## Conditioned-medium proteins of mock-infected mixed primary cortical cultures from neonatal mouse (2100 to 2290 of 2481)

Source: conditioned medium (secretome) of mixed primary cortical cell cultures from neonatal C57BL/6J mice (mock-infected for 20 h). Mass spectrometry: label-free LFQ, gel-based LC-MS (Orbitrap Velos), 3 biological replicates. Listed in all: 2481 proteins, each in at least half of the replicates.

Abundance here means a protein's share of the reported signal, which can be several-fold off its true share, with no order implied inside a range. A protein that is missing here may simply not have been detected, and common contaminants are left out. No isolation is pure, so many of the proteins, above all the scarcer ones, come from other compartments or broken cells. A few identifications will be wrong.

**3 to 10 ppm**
{"gene name": "Aacs", "accession": "Q9D2R0", "protein": "Acetoacetyl-CoA synthetase", "known location": "cytoplasm and cytosol"}
{"gene name": "Acadm", "accession": "P45952", "protein": "Medium-chain specific acyl-CoA dehydrogenase, mitochondrial", "known location": "mitochondrion"}
{"gene name": "Acsbg1", "accession": "Q99PU5", "protein": "Long-chain-fatty-acid--CoA ligase ACSBG1", "known location": "cytoplasm and cytoplasmic vesicle"}
{"gene name": "Actr3b", "accession": "Q641P0", "protein": "Actin-related protein 3B", "known location": "cytoplasm and cytoskeleton"}
{"gene name": "Adgrl3", "accession": "D3YU23", "protein": "Latrophilin-3", "known location": ""}
{"gene name": "Aip", "accession": "O08915", "protein": "AH receptor-interacting protein", "known location": "cytoplasm"}
{"gene name": "Akr1e2", "accession": "Q9DCT1", "protein": "1,5-anhydro-D-fructose reductase", "known location": "cytoplasm"}
{"gene name": "Aldh16a1", "accession": "Q571I9", "protein": "Aldehyde dehydrogenase family 16 member A1", "known location": ""}
{"gene name": "Aldh2", "accession": "P47738", "protein": "Aldehyde dehydrogenase, mitochondrial", "known location": "mitochondrion"}
{"gene name": "Aldh5a1", "accession": "Q8BWF0", "protein": "Succinate-semialdehyde dehydrogenase, mitochondrial", "known location": "mitochondrion"}
{"gene name": "Anxa5", "accession": "P48036", "protein": "Annexin A5", "known location": ""}
{"gene name": "Ap3b1", "accession": "Q9Z1T1", "protein": "AP-3 complex subunit beta-1", "known location": "cytoplasmic vesicle and clathrin-coated vesicle membrane"}
{"gene name": "Arfgap1", "accession": "Q9EPJ9", "protein": "ADP-ribosylation factor GTPase-activating protein 1", "known location": "cytoplasm and Golgi"}
{"gene name": "Arfgap3", "accession": "Q9D8S3", "protein": "ADP-ribosylation factor GTPase-activating protein 3", "known location": "cytoplasm and Golgi"}
{"gene name": "Arih2", "accession": "Q9Z1K6", "protein": "E3 ubiquitin-protein ligase ARIH2", "known location": "nucleus and cytoplasm"}
{"gene name": "As3mt", "accession": "Q91WU5", "protein": "Arsenite methyltransferase", "known location": "cytoplasm and cytosol"}
{"gene name": "Aspscr1", "accession": "Q8VBT9", "protein": "Tether containing UBX domain for GLUT4", "known location": "endomembrane system and endoplasmic reticulum"}
{"gene name": "Atcay", "accession": "Q8BHE3", "protein": "Caytaxin", "known location": "cell projection and axon"}
{"gene name": "Atg16l1", "accession": "Q8C0J2", "protein": "Autophagy-related protein 16-1", "known location": "cytoplasm and preautophagosomal structure membrane"}
{"gene name": "Atg7", "accession": "Q9D906", "protein": "Ubiquitin-like modifier-activating enzyme ATG7", "known location": "cytoplasm and preautophagosomal structure"}
{"gene name": "Atp6v0a1", "accession": "Q9Z1G4", "protein": "V-type proton ATPase 116 kDa subunit a 1", "known location": "cytoplasmic vesicle and clathrin-coated vesicle membrane"}
{"gene name": "Bacc1", "accession": "Q9DCT6", "protein": "BPTF-associated chromatin complex component 1", "known location": "nucleus"}
{"gene name": "Bag2", "accession": "Q91YN9", "protein": "BAG family molecular chaperone regulator 2", "known location": ""}
{"gene name": "Cacna2d1", "accession": "O08532", "protein": "Voltage-dependent calcium channel subunit alpha-2/delta-1", "known location": "membrane and cell membrane"}
{"gene name": "Cadps", "accession": "Q80TJ1", "protein": "Calcium-dependent secretion activator 1", "known location": "synapse and cytoplasmic vesicle"}
{"gene name": "Camk1", "accession": "Q91YS8", "protein": "Calcium/calmodulin-dependent protein kinase type 1", "known location": "cytoplasm and nucleus"}
{"gene name": "Camsap2", "accession": "Q8C1B1", "protein": "Calmodulin-regulated spectrin-associated protein 2", "known location": "cytoplasm and cytoskeleton"}
{"gene name": "Cdc16", "accession": "Q8R349", "protein": "Cell division cycle protein 16 homolog", "known location": ""}
{"gene name": "Cdk5", "accession": "P49615", "protein": "Cyclin-dependent kinase 5", "known location": "nucleus and cytoplasm"}
{"gene name": "Cenpv", "accession": "Q9CXS4", "protein": "Centromere protein V", "known location": "chromosome and centromere"}
{"gene name": "Cert1", "accession": "Q9EQG9", "protein": "Ceramide transfer protein", "known location": "cytoplasm and Golgi"}
{"gene name": "Chchd6", "accession": "Q91VN4", "protein": "MICOS complex subunit Mic25", "known location": "mitochondrion"}
{"gene name": "Clint1", "accession": "Q99KN9", "protein": "Clathrin interactor 1", "known location": "cytoplasm and perinuclear region"}
{"gene name": "Cln5", "accession": "Q3UMW8", "protein": "Bis(monoacylglycero)phosphate synthase CLN5", "known location": "lysosome and membrane"}
{"gene name": "Cnot3", "accession": "Q8K0V4", "protein": "CCR4-NOT transcription complex subunit 3", "known location": "nucleus and cytoplasm"}
{"gene name": "Cntnap4", "accession": "Q99P47", "protein": "Contactin-associated protein-like 4", "known location": "presynaptic cell membrane"}
{"gene name": "Commd2", "accession": "Q8BXC6", "protein": "COMM domain-containing protein 2", "known location": "cytoplasm"}
{"gene name": "Commd9", "accession": "Q8K2Q0", "protein": "COMM domain-containing protein 9", "known location": "nucleus and cytoplasmic vesicle"}
{"gene name": "Creb1", "accession": "Q01147", "protein": "Cyclic AMP-responsive element-binding protein 1", "known location": "nucleus"}
{"gene name": "Ctsh", "accession": "P49935", "protein": "Pro-cathepsin H", "known location": "lysosome"}
{"gene name": "Cwc15", "accession": "Q9JHS9", "protein": "Spliceosome-associated protein CWC15 homolog", "known location": "nucleus"}
{"gene name": "Cwc27", "accession": "Q3TKY6", "protein": "Spliceosome-associated protein CWC27 homolog", "known location": "nucleus"}
{"gene name": "Cwf19l1", "accession": "Q8CI33", "protein": "CWF19-like protein 1", "known location": ""}
{"gene name": "Cygb", "accession": "Q9CX80", "protein": "Cytoglobin", "known location": "cytoplasm and nucleus"}
{"gene name": "Dhrs4", "accession": "Q99LB2", "protein": "Dehydrogenase/reductase SDR family member 4", "known location": "peroxisome"}
{"gene name": "Dhx36", "accession": "Q8VHK9", "protein": "ATP-dependent DNA/RNA helicase DHX36", "known location": "nucleus and cytoplasm"}
{"gene name": "Dis3l2", "accession": "Q8CI75", "protein": "DIS3-like exonuclease 2", "known location": "cytoplasm and p-body"}
{"gene name": "Dnajc7", "accession": "Q9QYI3", "protein": "DnaJ homolog subfamily C member 7", "known location": "cytoplasm and nucleus"}
{"gene name": "Dpcd", "accession": "Q8BPA8", "protein": "Protein DPCD", "known location": ""}
{"gene name": "Dpf2", "accession": "Q61103", "protein": "Zinc finger protein ubi-d4", "known location": "nucleus and cytoplasm"}
{"gene name": "Dscaml1", "accession": "Q4VA61", "protein": "Cell adhesion molecule DSCAML1", "known location": "cell membrane and synapse"}
{"gene name": "Eef1e1", "accession": "Q9D1M4", "protein": "Eukaryotic translation elongation factor 1 epsilon-1", "known location": "cytoplasm and nucleus"}
{"gene name": "Efnb1", "accession": "P52795", "protein": "Ephrin-B1", "known location": "cell membrane and membrane raft"}
{"gene name": "Egfr", "accession": "Q01279", "protein": "Epidermal growth factor receptor", "known location": "cell membrane and endoplasmic reticulum"}
{"gene name": "Eif2b1", "accession": "Q99LC8", "protein": "Translation initiation factor eIF2B subunit alpha", "known location": "cytoplasm and cytosol"}
{"gene name": "Eif4ebp2", "accession": "P70445", "protein": "Eukaryotic translation initiation factor 4E-binding protein 2", "known location": "cytoplasm and nucleus"}
{"gene name": "Elmo2", "accession": "Q8BHL5", "protein": "Engulfment and cell motility protein 2", "known location": "cytoplasm and cytosol"}
{"gene name": "Epb41", "accession": "P48193", "protein": "Protein 4.1", "known location": "nucleus and cytoplasm"}
{"gene name": "Evl", "accession": "P70429", "protein": "Ena/VASP-like protein", "known location": "cytoplasm and cytoskeleton"}
{"gene name": "Fahd2a", "accession": "Q3TC72", "protein": "Oxaloacetate tautomerase Fahd2a, mitochondrial", "known location": "mitochondrion"}
{"gene name": "FAM120A", "accession": "Q6A0A9", "protein": "Constitutive coactivator of PPAR-gamma-like protein 1", "known location": "cytoplasm and cell membrane"}
{"gene name": "Fat1", "accession": "F2Z4A3", "protein": "FAT atypical cadherin 1", "known location": ""}
{"gene name": "Fen1", "accession": "P39749", "protein": "Flap endonuclease 1", "known location": "nucleus and nucleolus"}
{"gene name": "Fip1l1", "accession": "Q9D824", "protein": "Pre-mRNA 3'-end-processing factor FIP1", "known location": "nucleus"}
{"gene name": "Galk1", "accession": "Q9R0N0", "protein": "Galactokinase", "known location": ""}
{"gene name": "Gar1", "accession": "Q9CY66", "protein": "H/ACA ribonucleoprotein complex subunit 1", "known location": "nucleus and nucleolus"}
{"gene name": "Gfer", "accession": "P56213", "protein": "FAD-linked sulfhydryl oxidase ALR", "known location": "mitochondrion"}
{"gene name": "Gldc", "accession": "Q91W43", "protein": "Glycine dehydrogenase (decarboxylating), mitochondrial", "known location": "mitochondrion"}
{"gene name": "Glrx5", "accession": "Q80Y14", "protein": "Glutaredoxin-related protein 5, mitochondrial", "known location": "mitochondrion"}
{"gene name": "Gmds", "accession": "Q8K0C9", "protein": "GDP-mannose 4,6 dehydratase", "known location": ""}
{"gene name": "Gna11", "accession": "P21278", "protein": "Guanine nucleotide-binding protein subunit alpha-11", "known location": "cell membrane and cytoplasm"}
{"gene name": "Gna13", "accession": "P27601", "protein": "Guanine nucleotide-binding protein subunit alpha-13", "known location": "membrane and melanosome"}
{"gene name": "Gng12", "accession": "Q9DAS9", "protein": "Guanine nucleotide-binding protein G(I)/G(S)/G(O) subunit gamma-12", "known location": "cell membrane"}
{"gene name": "Gpx4", "accession": "O70325", "protein": "Phospholipid hydroperoxide glutathione peroxidase GPX4", "known location": "mitochondrion and cytoplasm"}
{"gene name": "Grhpr", "accession": "Q91Z53", "protein": "Glyoxylate reductase/hydroxypyruvate reductase", "known location": ""}
{"gene name": "Hdhd3", "accession": "Q9CYW4", "protein": "Haloacid dehalogenase-like hydrolase domain-containing protein 3", "known location": ""}
{"gene name": "Herc4", "accession": "Q6PAV2", "protein": "Probable E3 ubiquitin-protein ligase HERC4", "known location": "cytoplasm and cytosol"}
{"gene name": "Hikeshi", "accession": "Q9DD02", "protein": "Protein Hikeshi", "known location": "cytoplasm and cytosol"}
{"gene name": "Homer1", "accession": "Q9Z2Y3", "protein": "Homer protein homolog 1", "known location": "cytoplasm and postsynaptic density"}
{"gene name": "Idh2", "accession": "P54071", "protein": "Isocitrate dehydrogenase [NADP], mitochondrial", "known location": "mitochondrion"}
{"gene name": "Idua", "accession": "P48441", "protein": "Alpha-L-iduronidase", "known location": "lysosome"}
{"gene name": "Ina", "accession": "P46660", "protein": "Alpha-internexin", "known location": ""}
{"gene name": "Ipo11", "accession": "Q8K2V6", "protein": "Importin-11", "known location": "cytoplasm and nucleus"}
{"gene name": "Iws1", "accession": "Q8C1D8", "protein": "Protein IWS1 homolog", "known location": "nucleus"}
{"gene name": "Kidins220", "accession": "E9Q9B7", "protein": "Kinase D-interacting substrate of 220 kDa", "known location": ""}
{"gene name": "Kin", "accession": "Q8K339", "protein": "DNA/RNA-binding protein KIN17", "known location": "nucleus and cytoplasm"}
{"gene name": "Lamtor5", "accession": "Q9D1L9", "protein": "Ragulator complex protein LAMTOR5", "known location": "lysosome and cytoplasm"}
{"gene name": "Limch1", "accession": "Q3UH68", "protein": "LIM and calponin homology domains-containing protein 1", "known location": "cytoplasm and cytoskeleton"}
{"gene name": "Lmcd1", "accession": "Q8VEE1", "protein": "LIM and cysteine-rich domains protein 1", "known location": "cytoplasm and nucleus"}
{"gene name": "Lonp1", "accession": "Q8CGK3", "protein": "Lon protease homolog, mitochondrial", "known location": "mitochondrion"}
{"gene name": "Lrrc57", "accession": "Q9D1G5", "protein": "Leucine-rich repeat-containing protein 57", "known location": "membrane"}
{"gene name": "Lss", "accession": "Q8BLN5", "protein": "Lanosterol synthase", "known location": "endoplasmic reticulum"}
{"gene name": "Mad2l1", "accession": "Q9Z1B5", "protein": "Mitotic spindle assembly checkpoint protein MAD2A", "known location": "nucleus and chromosome"}
{"gene name": "Maged1", "accession": "Q9QYH6", "protein": "Melanoma-associated antigen D1", "known location": "nucleus and cytoplasm"}
{"gene name": "Manba", "accession": "Q8K2I4", "protein": "Beta-mannosidase", "known location": "lysosome"}
{"gene name": "Map2k1", "accession": "P31938", "protein": "Dual specificity mitogen-activated protein kinase kinase 1", "known location": "cytoplasm and cytoskeleton"}
{"gene name": "Mettl26", "accession": "Q9DCS2", "protein": "Methyltransferase-like 26", "known location": ""}
{"gene name": "Morf4l2", "accession": "Q9R0Q4", "protein": "Mortality factor 4-like protein 2", "known location": "nucleus"}
{"gene name": "Mpp1", "accession": "P70290", "protein": "55 kDa erythrocyte membrane protein", "known location": "cell membrane and cell projection"}
{"gene name": "Mri1", "accession": "Q9CQT1", "protein": "Methylthioribose-1-phosphate isomerase", "known location": "cytoplasm and nucleus"}
{"gene name": "Mrpl15", "accession": "Q9CPR5", "protein": "Large ribosomal subunit protein uL15m", "known location": "mitochondrion"}
{"gene name": "Msh2", "accession": "P43247", "protein": "DNA mismatch repair protein Msh2", "known location": "nucleus and chromosome"}
{"gene name": "Mxra8", "accession": "Q9DBV4", "protein": "Matrix remodeling-associated protein 8", "known location": "cell membrane and cell junction"}
{"gene name": "Ncam2", "accession": "O35136", "protein": "Neural cell adhesion molecule 2", "known location": "cell membrane"}
{"gene name": "Ncoa5", "accession": "Q91W39", "protein": "Nuclear receptor coactivator 5", "known location": "nucleus"}
{"gene name": "Niban2", "accession": "Q8R1F1", "protein": "Protein Niban 2", "known location": "cytoplasm and cytosol"}
{"gene name": "Nptn", "accession": "P97300", "protein": "Neuroplastin", "known location": "cell membrane and postsynaptic density"}
{"gene name": "Nt5c", "accession": "Q9JM14", "protein": "5'(3')-deoxyribonucleotidase, cytosolic type", "known location": "cytoplasm"}
{"gene name": "Nup153", "accession": "E9Q3G8", "protein": "Nuclear pore complex protein Nup153", "known location": "nucleus and nuclear pore complex"}
{"gene name": "Nup98", "accession": "Q6PFD9", "protein": "Nuclear pore complex protein Nup98-Nup96", "known location": "nucleus and nuclear pore complex"}
{"gene name": "Ogdh", "accession": "Q60597", "protein": "2-oxoglutarate dehydrogenase complex component E1", "known location": "mitochondrion and nucleus"}
{"gene name": "Pc", "accession": "Q05920", "protein": "Pyruvate carboxylase, mitochondrial", "known location": "mitochondrion"}
{"gene name": "Pcm1", "accession": "Q9R0L6", "protein": "Pericentriolar material 1 protein", "known location": "cytoplasm and cytoskeleton"}
{"gene name": "Pcyt1a/Pcyt1b", "accession": "P49586", "protein": "Choline-phosphate cytidylyltransferase A", "known location": "cytoplasm and cytosol"}
{"gene name": "Pdgfrb", "accession": "P05622", "protein": "Platelet-derived growth factor receptor beta", "known location": "cell membrane and cytoplasmic vesicle"}
{"gene name": "Pds5a", "accession": "Q6A026", "protein": "Sister chromatid cohesion protein PDS5 homolog A", "known location": "nucleus"}
{"gene name": "Pex19", "accession": "Q8VCI5", "protein": "Peroxisomal biogenesis factor 19", "known location": "cytoplasm and peroxisome"}
{"gene name": "Phb2", "accession": "O35129", "protein": "Prohibitin-2", "known location": "mitochondrion and cytoplasm"}
{"gene name": "Plxna4", "accession": "Q80UG2", "protein": "Plexin-A4", "known location": "cell membrane"}
{"gene name": "Ppfia2", "accession": "Q8BSS9", "protein": "Liprin-alpha-2", "known location": "cytoplasm and cell surface"}
{"gene name": "Ppif", "accession": "Q99KR7", "protein": "Peptidyl-prolyl cis-trans isomerase F, mitochondrial", "known location": "mitochondrion"}
{"gene name": "Ppil4", "accession": "Q9CXG3", "protein": "Peptidyl-prolyl cis-trans isomerase-like 4", "known location": "nucleus"}
{"gene name": "Ppwd1", "accession": "Q8CEC6", "protein": "Peptidylprolyl isomerase domain and WD repeat-containing protein 1", "known location": "nucleus"}
{"gene name": "Prp4k", "accession": "Q61136", "protein": "Serine/threonine-protein kinase PRP4 homolog", "known location": "nucleus and chromosome"}
{"gene name": "Prpf31", "accession": "Q8CCF0", "protein": "U4/U6 small nuclear ribonucleoprotein Prp31", "known location": "nucleus and cajal body"}
{"gene name": "Prrc2c", "accession": "Q3TLH4", "protein": "Protein PRRC2C", "known location": "cytoplasm and stress granule"}
{"gene name": "Psme4", "accession": "Q5SSW2", "protein": "Proteasome activator complex subunit 4", "known location": "cytoplasm and cytosol"}
{"gene name": "Psmg2", "accession": "Q9EST4", "protein": "Proteasome assembly chaperone 2", "known location": "nucleus"}
{"gene name": "Ptcd3", "accession": "Q14C51", "protein": "Small ribosomal subunit protein mS39", "known location": "mitochondrion"}
{"gene name": "Ptprm", "accession": "P28828", "protein": "Receptor-type tyrosine-protein phosphatase mu", "known location": "cell membrane"}
{"gene name": "Q9D9H8", "accession": "Q9D9H8", "protein": "Mitochondrial protein C2orf69 homolog", "known location": "mitochondrion"}
{"gene name": "Qtrt2", "accession": "B8ZXI1", "protein": "Queuine tRNA-ribosyltransferase accessory subunit 2", "known location": "cytoplasm and mitochondrion"}
{"gene name": "Rab35", "accession": "Q6PHN9", "protein": "Ras-related protein Rab-35", "known location": "cell membrane and membrane"}
{"gene name": "Rad23a", "accession": "P54726", "protein": "UV excision repair protein RAD23 homolog A", "known location": "nucleus"}
{"gene name": "Raver1", "accession": "Q9CW46", "protein": "Ribonucleoprotein PTB-binding 1", "known location": "nucleus and cytoplasm"}
{"gene name": "Rdh11", "accession": "Q9QYF1", "protein": "Retinol dehydrogenase 11", "known location": "endoplasmic reticulum"}
{"gene name": "Renbp", "accession": "P82343", "protein": "N-acylglucosamine 2-epimerase", "known location": ""}
{"gene name": "Rgs10", "accession": "Q9CQE5", "protein": "Regulator of G-protein signaling 10", "known location": "cytoplasm and cytosol"}
{"gene name": "Rhob", "accession": "P62746", "protein": "Rho-related GTP-binding protein RhoB", "known location": "late endosome membrane and cell membrane"}
{"gene name": "Ripk1", "accession": "Q60855", "protein": "Receptor-interacting serine/threonine-protein kinase 1", "known location": "cytoplasm and cell membrane"}
{"gene name": "Rnf181", "accession": "Q9CY62", "protein": "E3 ubiquitin-protein ligase RNF181", "known location": ""}
{"gene name": "Rock1", "accession": "P70335", "protein": "Rho-associated protein kinase 1", "known location": "cytoplasm and cytoskeleton"}
{"gene name": "Rpap3", "accession": "Q9D706", "protein": "RNA polymerase II-associated protein 3", "known location": ""}
{"gene name": "Rps27l", "accession": "Q6ZWY3", "protein": "Small ribosomal subunit protein eS27-like", "known location": ""}
{"gene name": "Sardh", "accession": "Q99LB7", "protein": "Sarcosine dehydrogenase, mitochondrial", "known location": "mitochondrion"}
{"gene name": "Sdk2", "accession": "Q6V4S5", "protein": "Protein sidekick-2", "known location": "cell membrane and synapse"}
{"gene name": "Sec61a1", "accession": "P61620", "protein": "Protein transport protein Sec61 subunit alpha isoform 1", "known location": "endoplasmic reticulum"}
{"gene name": "Selenow", "accession": "P63300", "protein": "Selenoprotein W", "known location": "cytoplasm"}
{"gene name": "Sema4b", "accession": "Q62179", "protein": "Semaphorin-4B", "known location": "membrane"}
{"gene name": "Sez6l2", "accession": "Q4V9Z5", "protein": "Seizure 6-like protein 2", "known location": "cell membrane and endoplasmic reticulum"}
{"gene name": "Slc25a3", "accession": "Q8VEM8", "protein": "Solute carrier family 25 member 3", "known location": "mitochondrion"}
{"gene name": "Slc6a11", "accession": "P31650", "protein": "Sodium- and chloride-dependent GABA transporter 3", "known location": "cell membrane"}
{"gene name": "Slit2/Slit1", "accession": "Q9R1B9", "protein": "Slit homolog 2 protein", "known location": "secreted"}
{"gene name": "Smpd1", "accession": "Q04519", "protein": "Sphingomyelin phosphodiesterase", "known location": "lysosome and lipid droplet"}
{"gene name": "Snx1", "accession": "Q9WV80", "protein": "Sorting nexin-1", "known location": "endosome membrane and Golgi"}
{"gene name": "Spock1", "accession": "Q62288", "protein": "Testican-1", "known location": "secreted and extracellular space"}
{"gene name": "Sqstm1", "accession": "Q64337", "protein": "Sequestosome-1", "known location": "cytoplasmic vesicle and autophagosome"}
{"gene name": "Sra1", "accession": "Q80VJ2", "protein": "Steroid receptor RNA activator 1", "known location": "nucleus and cytoplasm"}
{"gene name": "Srrm2", "accession": "Q8BTI8", "protein": "Serine/arginine repetitive matrix protein 2", "known location": "nucleus"}
{"gene name": "Ss18l1", "accession": "Q8BW22", "protein": "Calcium-responsive transactivator", "known location": "nucleus and chromosome"}
{"gene name": "Ssu72", "accession": "Q9CY97", "protein": "RNA polymerase II subunit A C-terminal domain phosphatase SSU72", "known location": "nucleus and cytoplasm"}
{"gene name": "Stam2", "accession": "O88811", "protein": "Signal transducing adapter molecule 2", "known location": "cytoplasm and early endosome membrane"}
{"gene name": "Stk24", "accession": "Q99KH8", "protein": "Serine/threonine-protein kinase 24", "known location": "cytoplasm and nucleus"}
{"gene name": "Stmn3", "accession": "O70166", "protein": "Stathmin-3", "known location": "Golgi and cell projection"}
{"gene name": "Stx6", "accession": "Q9JKK1", "protein": "Syntaxin-6", "known location": "Golgi and recycling endosome membrane"}
{"gene name": "Sugp2", "accession": "Q8CH09", "protein": "SURP and G-patch domain-containing protein 2", "known location": "nucleus"}
{"gene name": "Tacc2", "accession": "Q9JJG0", "protein": "Transforming acidic coiled-coil-containing protein 2", "known location": "cytoplasm and nucleus"}
{"gene name": "Tax1bp3", "accession": "Q9DBG9", "protein": "Tax1-binding protein 3", "known location": "cytoplasm and nucleus"}
{"gene name": "Thoc3", "accession": "Q8VE80", "protein": "THO complex subunit 3", "known location": "nucleus"}
{"gene name": "Tmed9", "accession": "Q99KF1", "protein": "Transmembrane emp24 domain-containing protein 9", "known location": "endoplasmic reticulum and Golgi"}
{"gene name": "Tnrc6a/Tnrc6c", "accession": "Q3UHK8", "protein": "Trinucleotide repeat-containing gene 6A protein", "known location": "cytoplasm and p-body"}
{"gene name": "Tox/Tox3/Tox4", "accession": "Q66JW3", "protein": "Thymocyte selection-associated high mobility group box protein TOX", "known location": "nucleus"}
{"gene name": "Tpmt", "accession": "O55060", "protein": "Thiopurine S-methyltransferase", "known location": "cytoplasm"}
{"gene name": "Trappc6b", "accession": "Q9D289", "protein": "Trafficking protein particle complex subunit 6B", "known location": "Golgi and endoplasmic reticulum"}
{"gene name": "Triobp", "accession": "Q99KW3", "protein": "TRIO and F-actin-binding protein", "known location": "nucleus and cytoplasm"}
{"gene name": "Trmt61a", "accession": "Q80XC2", "protein": "tRNA (adenine(58)-N(1))-methyltransferase catalytic subunit TRMT61A", "known location": "nucleus"}
{"gene name": "Tspan6", "accession": "O70401", "protein": "Tetraspanin-6", "known location": "membrane"}
{"gene name": "Ttc9", "accession": "Q3V038", "protein": "Tetratricopeptide repeat protein 9A", "known location": ""}
{"gene name": "Txndc9", "accession": "Q9CQ79", "protein": "Thioredoxin domain-containing protein 9", "known location": "cytoplasm and nucleus"}
{"gene name": "Ube2j1", "accession": "Q9JJZ4", "protein": "Ubiquitin-conjugating enzyme E2 J1", "known location": "endoplasmic reticulum"}
{"gene name": "Ube2z", "accession": "Q3UE37", "protein": "Ubiquitin-conjugating enzyme E2 Z", "known location": "cytoplasm and nucleus"}
{"gene name": "Ubxn1", "accession": "Q922Y1", "protein": "UBX domain-containing protein 1", "known location": "cytoplasm"}
{"gene name": "Uqcr10", "accession": "Q8R1I1", "protein": "Cytochrome b-c1 complex subunit 9", "known location": "mitochondrion"}
{"gene name": "Uqcrb", "accession": "Q9D855", "protein": "Cytochrome b-c1 complex subunit 7", "known location": "mitochondrion"}
{"gene name": "Uqcrc1", "accession": "Q9CZ13", "protein": "Cytochrome b-c1 complex subunit 1, mitochondrial", "known location": "mitochondrion"}
{"gene name": "Uros", "accession": "P51163", "protein": "Uroporphyrinogen-III synthase", "known location": "cytoplasm and cytosol"}
{"gene name": "Usp39", "accession": "Q3TIX9", "protein": "Ubiquitin carboxyl-terminal hydrolase 39", "known location": "nucleus"}
{"gene name": "Usp4", "accession": "P35123", "protein": "Ubiquitin carboxyl-terminal hydrolase 4", "known location": "cytoplasm and nucleus"}
{"gene name": "Vps53", "accession": "Q8CCB4", "protein": "Vacuolar protein sorting-associated protein 53 homolog", "known location": "Golgi and endosome membrane"}
{"gene name": "Wtap", "accession": "Q9ER69", "protein": "Pre-mRNA-splicing regulator WTAP", "known location": "nucleus and nucleoplasm"}
{"gene name": "Zc3h4", "accession": "Q6ZPZ3", "protein": "Zinc finger CCCH domain-containing protein 4", "known location": "chromosome"}